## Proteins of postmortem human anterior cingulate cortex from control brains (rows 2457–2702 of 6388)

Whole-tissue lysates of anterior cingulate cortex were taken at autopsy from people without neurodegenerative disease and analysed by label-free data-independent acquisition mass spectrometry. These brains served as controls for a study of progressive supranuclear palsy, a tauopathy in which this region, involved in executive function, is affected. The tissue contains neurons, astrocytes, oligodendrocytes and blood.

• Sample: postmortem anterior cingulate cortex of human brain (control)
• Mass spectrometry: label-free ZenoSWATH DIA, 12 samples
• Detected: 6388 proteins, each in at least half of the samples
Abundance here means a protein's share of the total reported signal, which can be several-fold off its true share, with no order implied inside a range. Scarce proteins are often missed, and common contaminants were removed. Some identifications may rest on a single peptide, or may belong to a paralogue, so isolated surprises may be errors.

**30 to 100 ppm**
AARSD1; ABHD14B; ACSF3; ACSL4; ACSS3; AFDN; AIDA; AJM1; AKT3; AOC3; APBB1; ARFGAP2; ARFGEF2; ARHGEF9; ARPC5; ASMTL; ASPSCR1; ATL2; ATP13A1; ATP4A; ATP5MJ; BBOX1; BCS1L; BNIP2; BRINP1.
BTF3L4; BZW1; C8orf82; CADPS2; CAMSAP2; CAPRIN1; CBR4; CCAR2; CCDC22; CCDC92; CD55; CDC42EP4; CDK18; CEP170; CHI3L1; CHMP1B; CLDND1; CLPB; CNPY2; COMMD2; COPZ1; COQ7; COQ8A; CPEB2; CPNE7.
CPT1C; CRABP1; CSTB; CUL4B; CYB5R2; D2HGDH; DAAM1; DCN; DDHD1; DDX42; DERL1; DHX30; DIAPH1; DLGAP3; DMD; DMTN; DTYMK; EFEMP1; EGFR; EIF2B5; EIF3G; EIF3H; EPHB2; EPN2; EVI5L.
EWSR1; FAM171A1; FAM81A; FHIT; FNTA; FRRS1L; FXR1; GAA; GABRA3; GAK; GBA2; GCN1; GET1; GGA1; GIPC1; GMDS; GNG5B/GNG5; GNPDA2; GOLGA7B; GRIN2B; GUCY1A1; HDAC11; HDAC6; HMGB1; HNRNPCL3/HNRNPCL1/HNRNPCL4.
HNRNPF; HSD17B8; HTRA2; IGKV2-28/IGKV2D-28; IGLL5; IGSF9B; IMPDH1; INF2; IQGAP1; ISCU; ITGB2; ITGB8; ITSN2; KANK3; KCTD8; KIAA1549L; KPNA1; LAMP5; LARS2; LMO7; LRRC8A; LSM2; LZIC; MAP1S; MCEE.
MOB2; MPC1; MROH1; MRTFB; MSI2; MSRA; MT-ND5; MTFR1L; MTX3; MYL6; NAE1; NCOA7; NCOR1; NDUFB1; NELL2; NF1; NRBP2; NRXN2; NT5C2; OGN; PCDHA8; PDCD10; PDLIM5; PEX11B; PGAM2.
PISD; PITPNM1; PITPNM3; PLBD2; PORCN; PPCS; PPOX; PPP6C; PREB; PTBP1; PTGR3; PTPN5; PTPN9; PTPRF; PTPRN2; PUF60; RAB3GAP1; RDH13; RDH14; REEP2; RER1; RETREG2; RIMS1; RMND1; RNF17.
RPA2; RPS6KA3; RRBP1; RTL8A; RTN4IP1; RUNDC3A; S1PR1; SCN4B; SCO2; SCRIB; SCYL1; SEC23IP; SEC24C; SERPINB9; SERPINI1; SEZ6L; SF3B3; SHANK2; SIPA1L1; SLC15A2; SLC25A10; SLC27A1; SNRNP35; SNX9; SPCS1.
SPG7; SSR4; STAMBP; STX17; STX6; SURF4; SVOP; SYNJ2BP; SYNM; TAC1; TBC1D15; TBC1D9B; TBXAS1; TCOF1; TCP11L1; THNSL1; TIAM2; TKFC; TMEM106B; TMEM160; TMEM35A; TMEM43; TMEM9B; TMX1; TNS3.
TOMM40; TRIQK; TTC1; TTLL12; TTR; TUBGCP3; UBAP2L; UBE2D1/UBE2D4; UBE2V2; UBE3A; UCHL3; USP11; USP15; VAMP7; VASP; VBP1; VPS13A; VPS18; VPS33A; VPS36; WASHC5.